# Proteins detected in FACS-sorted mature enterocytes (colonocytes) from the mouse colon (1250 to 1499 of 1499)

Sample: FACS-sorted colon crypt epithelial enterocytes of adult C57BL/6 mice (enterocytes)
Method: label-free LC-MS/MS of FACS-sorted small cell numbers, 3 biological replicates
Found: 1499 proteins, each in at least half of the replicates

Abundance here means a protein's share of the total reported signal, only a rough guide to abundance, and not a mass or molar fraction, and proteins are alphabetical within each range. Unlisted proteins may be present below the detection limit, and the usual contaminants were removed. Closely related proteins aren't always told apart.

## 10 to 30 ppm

| gene name | accession | protein |
| --- | --- | --- |
| Aars1 | Q8BGQ7 | Alanine--tRNA ligase, cytoplasmic |
| Abcf1 | Q6P542 | ATP-binding cassette sub-family F member 1 |
| Acbd3 | Q8BMP6 | Golgi resident protein GCP60 |
| Acot2 | Q9QYR9 | Acyl-coenzyme A thioesterase 2, mitochondrial |
| Acp5 | Q05117 | Tartrate-resistant acid phosphatase type 5 |
| Acsf3 | Q3URE1 | Malonate--CoA ligase ACSF3, mitochondrial |
| Actr1b | Q8R5C5 | Beta-centractin |
| Alb | P07724 | Albumin |
| Alcam | Q61490 | CD166 antigen |
| Aldh5a1 | Q8BWF0 | Succinate-semialdehyde dehydrogenase, mitochondrial |
| Aldoc | P05063 | Fructose-bisphosphate aldolase C |
| Anp32e | P97822 | Acidic leucine-rich nuclear phosphoprotein 32 family member E |
| Anxa6 | P14824 | Annexin A6 |
| Ap2b1 | Q9DBG3 | AP-2 complex subunit beta |
| Ap2m1 | P84091 | AP-2 complex subunit mu |
| Ap3b1 | Q9Z1T1 | AP-3 complex subunit beta-1 |
| Apmap | Q9D7N9 | Adipocyte plasma membrane-associated protein |
| Appl2 | Q8K3G9 | DCC-interacting protein 13-beta |
| Arf6 | P62331 | ADP-ribosylation factor 6 |
| Arfgap2 | Q99K28 | ADP-ribosylation factor GTPase-activating protein 2 |
| Armc10 | Q9D0L7 | Armadillo repeat-containing protein 10 |
| Asl | Q91YI0 | Argininosuccinate lyase |
| Asph | Q8BSY0 | Aspartyl/asparaginyl beta-hydroxylase |
| Ass1 | P16460 | Argininosuccinate synthase |
| Atp13a1 | Q9EPE9 | Endoplasmic reticulum transmembrane helix translocase |
| Atp6v0d1 | P51863 | V-type proton ATPase subunit d 1 |
| Atp6v1h | Q8BVE3 | V-type proton ATPase subunit H |
| Atxn2l | Q7TQH0 | Ataxin-2-like protein |
| Bag6 | Q9Z1R2 | Large proline-rich protein BAG6 |
| Baz1b | Q9Z277 | Tyrosine-protein kinase BAZ1B |
| Bcas2 | Q9D287 | Pre-mRNA-splicing factor SPF27 |
| Bola1 | Q9D8S9 | BolA-like protein 1 |
| Bop1 | P97452 | Ribosome biogenesis protein BOP1 |
| Ca4 | Q64444 | Carbonic anhydrase 4 |
| Cbr4 | Q91VT4 | 3-oxoacyl-[acyl-carrier-protein] reductase |
| Ccar1 | Q8CH18 | Cell division cycle and apoptosis regulator protein 1 |
| Cdk1 | P11440 | Cyclin-dependent kinase 1 |
| Celf1 | P28659 | CUGBP Elav-like family member 1 |
| Chp1 | P61022 | Calcineurin B homologous protein 1 |
| Ciapin1 | Q8WTY4 | Anamorsin |
| Clmn | Q8C5W0 | Calmin |
| Cnnm4 | Q69ZF7 | Metal transporter CNNM4 |
| Coasy | Q9DBL7 | Bifunctional coenzyme A synthase |
| Cops7a | Q9CZ04 | COP9 signalosome complex subunit 7a |
| Coq5 | Q9CXI0 | 2-methoxy-6-polyprenyl-1,4-benzoquinol methylase, mitochondrial |
| Coq8a | Q60936 | Atypical kinase COQ8A, mitochondrial |
| Cox20 | Q9D7J4 | Cytochrome c oxidase assembly protein COX20, mitochondrial |
| Cpd | O89001 | Carboxypeptidase D |
| Cpox | P36552 | Oxygen-dependent coproporphyrinogen-III oxidase, mitochondrial |
| Cps1 | Q8C196 | Carbamoyl-phosphate synthase [ammonia], mitochondrial |
| Cpsf6 | Q6NVF9 | Cleavage and polyadenylation specificity factor subunit 6 |
| Csnk1a1 | Q8BK63 | Casein kinase I isoform alpha |
| Cstf2 | Q8BIQ5 | Cleavage stimulation factor subunit 2 |
| Cux1 | P70403 | Protein CASP |
| Cxadr | P97792 | Coxsackievirus and adenovirus receptor homolog |
| Dad1 | P61804 | Dolichyl-diphosphooligosaccharide--protein glycosyltransferase subunit DAD1 |
| Dap3 | Q9ER88 | Small ribosomal subunit protein mS29 |
| Dcakd | Q8BHC4 | Dephospho-CoA kinase domain-containing protein |
| Ddi2 | A2ADY9 | Protein DDI1 homolog 2 |
| Ddx42 | Q810A7 | ATP-dependent RNA helicase DDX42 |
| Dhodh | O35435 | Dihydroorotate dehydrogenase (quinone), mitochondrial |
| Dhrs7b | Q99J47 | Dehydrogenase/reductase SDR family member 7B |
| Dnaja3 | Q99M87 | DnaJ homolog subfamily A member 3, mitochondrial |
| Dnajc8 | Q6NZB0 | DnaJ homolog subfamily C member 8 |
| Drg1 | P32233 | Developmentally-regulated GTP-binding protein 1 |
| Dync1li2 | Q6PDL0 | Cytoplasmic dynein 1 light intermediate chain 2 |
| Edf1 | Q9JMG1 | Endothelial differentiation-related factor 1 |
| Eif2b4 | Q61749 | Translation initiation factor eIF2B subunit delta |
| Eif5b | Q05D44 | Eukaryotic translation initiation factor 5B |
| Elob | P62869 | Elongin-B |
| Emd | O08579 | Emerin |
| Endog | O08600 | Endonuclease G, mitochondrial |
| Epb41l1 | Q9Z2H5 | Band 4.1-like protein 1 |
| Epb41l2 | O70318 | Band 4.1-like protein 2 |
| Eps8l2 | Q99K30 | Epidermal growth factor receptor kinase substrate 8-like protein 2 |
| Esyt2 | Q3TZZ7 | Extended synaptotagmin-2 |
| Exosc4 | Q921I9 | Exosome complex component RRP41 |
| Fam114a1 | Q9D281 | Protein Noxp20 |
| Fam83h | Q148V8 | Protein FAM83H |
| Fen1 | P39749 | Flap endonuclease 1 |
| Fip1l1 | Q9D824 | Pre-mRNA 3'-end-processing factor FIP1 |
| Fkbp3 | Q62446 | Peptidyl-prolyl cis-trans isomerase FKBP3 |
| Fkbp8 | O35465 | Peptidyl-prolyl cis-trans isomerase FKBP8 |
| Fth1 | P09528 | Ferritin heavy chain |
| Fut8 | Q9WTS2 | Alpha-(1,6)-fucosyltransferase |
| Gal3st2 | Q6XQH0 | Galactose-3-O-sulfotransferase 2 |
| Galnt12 | Q8BGT9 | Polypeptide N-acetylgalactosaminyltransferase 12 |
| Gatad2b | Q8VHR5 | Transcriptional repressor p66-beta |
| Glrx3 | Q9CQM9 | Glutaredoxin-3 |
| Gmppa | Q922H4 | Mannose-1-phosphate guanylyltransferase regulatory subunit alpha |
| Gmps | Q3THK7 | GMP synthase [glutamine-hydrolyzing] |
| Gstt2 | Q61133 | Glutathione S-transferase theta-2 |
| Gtf2f1 | Q3THK3 | General transcription factor IIF subunit 1 |
| Hdhd2 | Q3UGR5 | Haloacid dehalogenase-like hydrolase domain-containing protein 2 |
| Hmgb3 | O54879 | High mobility group protein B3 |
| Hmox2 | O70252 | Heme oxygenase 2 |
| Hook1 | Q8BIL5 | Protein Hook homolog 1 |
| Ik | Q9Z1M8 | Protein Red |
| Ipo7 | Q9EPL8 | Importin-7 |
| Isca2 | Q9DCB8 | Iron-sulfur cluster assembly 2 homolog, mitochondrial |
| Ist1 | Q9CX00 | IST1 homolog |
| Itga2 | Q62469 | Integrin alpha-2 |
| Itga3 | Q62470 | Integrin alpha-3 |
| Jpt2 | Q6PGH2 | Jupiter microtubule associated homolog 2 |
| Kif1a/Kif1c/Kif1b | P33173 | Kinesin-like protein KIF1A |
| Lamtor1 | Q9CQ22 | Ragulator complex protein LAMTOR1 |
| Lamtor3 | O88653 | Ragulator complex protein LAMTOR3 |
| Lamtor4 | Q8CF66 | Ragulator complex protein LAMTOR4 |
| Larp4 | Q8BWW4 | La-related protein 4 |
| Lars1 | Q8BMJ2 | Leucine--tRNA ligase, cytoplasmic |
| Llgl2 | Q3TJ91 | LLGL scribble cell polarity complex component 2 |
| Lsm3 | P62311 | U6 snRNA-associated Sm-like protein LSm3 |
| Lsm6 | P62313 | U6 snRNA-associated Sm-like protein LSm6 |
| Lsr | Q99KG5 | Lipolysis-stimulated lipoprotein receptor |
| Lypla1 | P97823 | Acyl-protein thioesterase 1 |
| Man2a1 | P27046 | Alpha-mannosidase 2 |
| Mapre2 | Q8R001 | Microtubule-associated protein RP/EB family member 2 |
| Mcee | Q9D1I5 | Methylmalonyl-CoA epimerase, mitochondrial |
| Mdp1 | Q9D967 | Magnesium-dependent phosphatase 1 |
| Mob1b/Mob1a | Q8BPB0 | MOB kinase activator 1B |
| Mri1 | Q9CQT1 | Methylthioribose-1-phosphate isomerase |
| Mrpl15 | Q9CPR5 | Large ribosomal subunit protein uL15m |
| Mrpl23 | O35972 | Large ribosomal subunit protein uL23m |
| Mrpl24 | Q9CQ06 | Large ribosomal subunit protein uL24m |
| Mrpl37 | Q921S7 | Large ribosomal subunit protein mL37 |
| Mrpl41 | Q9CQN7 | Large ribosomal subunit protein mL41 |
| Mrpl50 | Q8VDT9 | Large ribosomal subunit protein mL50 |
| Mrps21 | P58059 | Small ribosomal subunit protein bS21m |
| Mrps28 | Q9CY16 | Small ribosomal subunit protein bS1m |
| Mrps30 | Q9D0G0 | Large ribosomal subunit protein mL65 |
| Mrps34 | Q9JIK9 | Small ribosomal subunit protein mS34 |
| Myg1 | Q9JK81 | MYG1 exonuclease |
| Myo7b | Q99MZ6 | Unconventional myosin-VIIb |
| Nap1l1 | P28656 | Nucleosome assembly protein 1-like 1 |
| Napg | Q9CWZ7 | Gamma-soluble NSF attachment protein |
| Nfs1 | Q9Z1J3 | Cysteine desulfurase |
| Nfu1 | Q9QZ23 | NFU1 iron-sulfur cluster scaffold homolog, mitochondrial |
| Nhlrc3 | Q8CCH2 | NHL repeat-containing protein 3 |
| NIBL1_MOUSE | NIBL1_MOUSE | Niban-like protein 1 |
| Nit1 | Q8VDK1 | Deaminated glutathione amidase |
| Nln | Q91YP2 | Neurolysin, mitochondrial |
| Nomo1 | Q6GQT9 | BOS complex subunit NOMO1 |
| Nop2 | Q922K7 | 28S rRNA (cytosine-C(5))-methyltransferase |
| Npepl1 | Q6NSR8 | Probable aminopeptidase NPEPL1 |
| Nsun2 | Q1HFZ0 | RNA cytosine C(5)-methyltransferase NSUN2 |
| Nt5c3a | Q9D020 | Cytosolic 5'-nucleotidase 3A |
| Osbp | Q3B7Z2 | Oxysterol-binding protein 1 |
| Oxsm | Q9D404 | 3-oxoacyl-[acyl-carrier-protein] synthase, mitochondrial |
| Pacsin2 | Q9WVE8 | Protein kinase C and casein kinase substrate in neurons protein 2 |
| Pafah1b2 | Q61206 | Platelet-activating factor acetylhydrolase IB subunit alpha2 |
| Parp1 | P11103 | Poly [ADP-ribose] polymerase 1 |
| Parva | Q9EPC1 | Alpha-parvin |
| Pdap1 | Q3UHX2 | 28 kDa heat- and acid-stable phosphoprotein |
| Pdcd10 | Q8VE70 | Programmed cell death protein 10 |
| Pdcd5 | P56812 | Programmed cell death protein 5 |
| Pds5b | Q4VA53 | Sister chromatid cohesion protein PDS5 homolog B |
| Pdzd11 | Q9CZG9 | PDZ domain-containing protein 11 |
| Pepd | Q11136 | Xaa-Pro dipeptidase |
| Pfdn1 | Q9CWM4 | Prefoldin subunit 1 |
| Pgam5 | Q8BX10 | Serine/threonine-protein phosphatase PGAM5, mitochondrial |
| Plaa | P27612 | Phospholipase A-2-activating protein |
| Plcd1 | Q8R3B1 | 1-phosphatidylinositol 4,5-bisphosphate phosphodiesterase delta-1 |
| Poldip3 | Q8BG81 | Polymerase delta-interacting protein 3 |
| Polr2a | P08775 | DNA-directed RNA polymerase II subunit RPB1 |
| Pon2 | Q62086 | Serum paraoxonase/arylesterase 2 |
| Ppm1g | Q61074 | Protein phosphatase 1G |
| Ppp1cc | P63087 | Serine/threonine-protein phosphatase PP1-gamma catalytic subunit |
| Ppp1r7 | Q3UM45 | Protein phosphatase 1 regulatory subunit 7 |
| Ppt1 | O88531 | Palmitoyl-protein thioesterase 1 |
| Pqbp1 | Q91VJ5 | Polyglutamine-binding protein 1 |
| Prmt5 | Q8CIG8 | Protein arginine N-methyltransferase 5 |
| PRP4B_MOUSE | PRP4B_MOUSE | Serine/threonine-protein kinase PRP4 homolog |
| Prrc2a | Q7TSC1 | Protein PRRC2A |
| Psip1 | Q99JF8 | PC4 and SFRS1-interacting protein |
| Psme3 | P61290 | Proteasome activator complex subunit 3 |
| Pym1 | Q8CHP5 | Partner of Y14 and mago |
| Rab5a | Q9CQD1 | Ras-related protein Rab-5A |
| Rala | P63321 | Ras-related protein Ral-A |
| Rbm10 | Q99KG3 | RNA-binding protein 10 |
| Rps27l | Q6ZWY3 | Small ribosomal subunit protein eS27-like |
| Sacm1l | Q9EP69 | Phosphatidylinositol-3-phosphatase SAC1 |
| Sar1b | Q9CQC9 | Small COPII coat GTPase SAR1B |
| Sars2 | Q9JJL8 | Serine--tRNA ligase, mitochondrial |
| Sart1 | Q9Z315 | U4/U6.U5 tri-snRNP-associated protein 1 |
| Satb2 | Q8VI24 | DNA-binding protein SATB2 |
| Sbds | P70122 | Ribosome maturation protein SBDS |
| Scamp1 | Q8K021 | Secretory carrier-associated membrane protein 1 |
| Scrn2 | Q8VCA8 | Secernin-2 |
| Sdf2l1 | Q9ESP1 | Stromal cell-derived factor 2-like protein 1 |
| Sephs1 | Q8BH69 | Selenide, water dikinase 1 |
| Septin11 | Q8C1B7 | Septin-11 |
| Serhl | Q9EPB5 | Serine hydrolase-like protein |
| Sf3a2 | Q62203 | Splicing factor 3A subunit 2 |
| Skt | A2AQ25 | Sickle tail protein |
| Slc25a11 | Q9CR62 | Mitochondrial 2-oxoglutarate/malate carrier protein |
| Slc39a11 | Q8BWY7 | Zinc transporter ZIP11 |
| Slc9a1 | Q61165 | Sodium/hydrogen exchanger 1 |
| Sltm | Q8CH25 | SAFB-like transcription modulator |
| Smarca5 | Q91ZW3 | SWI/SNF-related matrix-associated actin-dependent regulator of chromatin subfamily A member 5 |
| Smarcb1 | Q9Z0H3 | SWI/SNF-related matrix-associated actin-dependent regulator of chromatin subfamily B member 1 |
| Smarcc1 | P97496 | SWI/SNF complex subunit SMARCC1 |
| Smarcc2 | Q6PDG5 | SWI/SNF complex subunit SMARCC2 |
| Smarce1 | O54941 | SWI/SNF-related matrix-associated actin-dependent regulator of chromatin subfamily E member 1 |
| Smc2 | Q8CG48 | Structural maintenance of chromosomes protein 2 |
| Son | Q9QX47 | Protein SON |
| Sorbs2 | Q3UTJ2 | Sorbin and SH3 domain-containing protein 2 |
| Srrm1 | Q52KI8 | Serine/arginine repetitive matrix protein 1 |
| Ssbp1 | Q9CYR0 | Single-stranded DNA-binding protein, mitochondrial |
| St6galnac6 | Q9JM95 | Alpha-N-acetylgalactosaminide alpha-2,6-sialyltransferase 6 |
| Strn | O55106 | Striatin |
| Stx7 | O70439 | Syntaxin-7 |
| Sub1 | P11031 | Activated RNA polymerase II transcriptional coactivator p15 |
| Suox | Q8R086 | Sulfite oxidase, mitochondrial |
| Supt5h | O55201 | Transcription elongation factor SPT5 |
| Tjp3 | Q9QXY1 | Tight junction protein ZO-3 |
| Tmco1 | Q921L3 | Calcium load-activated calcium channel |
| Tnks1bp1 | P58871 | 182 kDa tankyrase-1-binding protein |
| Tom1 | O88746 | Target of Myb1 membrane trafficking protein |
| Tor1aip2 | Q8BYU6 | Torsin-1A-interacting protein 2 |
| Trappc3 | O55013 | Trafficking protein particle complex subunit 3 |
| Ubap2l | Q80X50 | Ubiquitin-associated protein 2-like |
| Ubqln1 | Q8R317 | Ubiquilin-1 |
| Ubr4 | A2AN08 | E3 ubiquitin-protein ligase UBR4 |
| Ubxn1 | Q922Y1 | UBX domain-containing protein 1 |
| Uchl5 | Q9WUP7 | Ubiquitin carboxyl-terminal hydrolase isozyme L5 |
| Ufm1 | P61961 | Ubiquitin-fold modifier 1 |
| UK114_MOUSE | UK114_MOUSE | Ribonuclease UK114 |
| Umps | P13439 | Uridine 5'-monophosphate synthase |
| Vps26a | P40336 | Vacuolar protein sorting-associated protein 26A |
| Vps29 | Q9QZ88 | Vacuolar protein sorting-associated protein 29 |
| Vps4b | P46467 | Vacuolar protein sorting-associated protein 4B |
| Vwa5a | Q99KC8 | von Willebrand factor A domain-containing protein 5A |
| Wasf2 | Q8BH43 | Actin-binding protein WASF2 |
| Xpnpep1 | Q6P1B1 | Xaa-Pro aminopeptidase 1 |
| Xpo1 | Q6P5F9 | Exportin-1 |
| Xrn2 | Q9DBR1 | 5'-3' exoribonuclease 2 |
| Yme1l1 | O88967 | ATP-dependent zinc metalloprotease YME1L1 |
| Znf207 | Q9JMD0 | BUB3-interacting and GLEBS motif-containing protein ZNF207 |
| Zyx | Q62523 | Zyxin |

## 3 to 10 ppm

| gene name | accession | name |
| --- | --- | --- |
| Abr | Q5SSL4 | Active breakpoint cluster region-related protein |
| Colgalt1 | Q8K297 | Procollagen galactosyltransferase 1 |
| Fam3b | Q9D309 | Protein FAM3B |
| Gcn1 | E9PVA8 | Stalled ribosome sensor GCN1 |
| Hsd17b7 | O88736 | 3-keto-steroid reductase/17-beta-hydroxysteroid dehydrogenase 7 |
| Mical1 | Q8VDP3 | [F-actin]-monooxygenase MICAL1 |
| Oxsr1 | Q6P9R2 | Serine/threonine-protein kinase OSR1 |
| Pnkp | Q9JLV6 | Bifunctional polynucleotide phosphatase/kinase |
| Rab5b | P61021 | Ras-related protein Rab-5B |
| Rmdn3 | Q3UJU9 | Regulator of microtubule dynamics protein 3 |
| Surf4 | Q64310 | Surfeit locus protein 4 |